Title: SAUSA300_0620, ABC transporter ATP-binding protein in Staphylococcus aureus [A0A0H2XHW1]

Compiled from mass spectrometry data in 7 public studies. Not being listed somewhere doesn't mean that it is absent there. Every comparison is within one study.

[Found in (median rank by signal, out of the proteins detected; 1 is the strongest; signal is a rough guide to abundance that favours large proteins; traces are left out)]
• cultured cells  no. 580 of 1400 (7 studies, 350 to 700)

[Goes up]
• Staphylococcus aureus USA300 LAC wild-type cells grown in TSB; 500 µM 2,2-dipyridyl (6 h) vs untreated: 1.7× (n=3)
• Staphylococcus aureus JE2 (MRSA) cultures grown on agar; growth on bovine serum vs growth on BHI: 3.4× (n=5)
• Staphylococcus aureus JE2 (MRSA) cultures grown on agar; growth in milk vs growth on BHI: 1.8× (n=5)

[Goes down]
• Staphylococcus aureus USA300 Lac (JE2) cells; 6 µM L15 (5 h) vs DMSO: 1.5× (n=4)
• Staphylococcus aureus USA300 JE2 cultures in BHI broth; cefazolin (16 µg/mL) vs untreated: 2.7× (n=3)
• Staphylococcus aureus JE2 (MRSA) cultures grown on agar; growth in milk vs growth on bovine serum: 1.7× (n=5)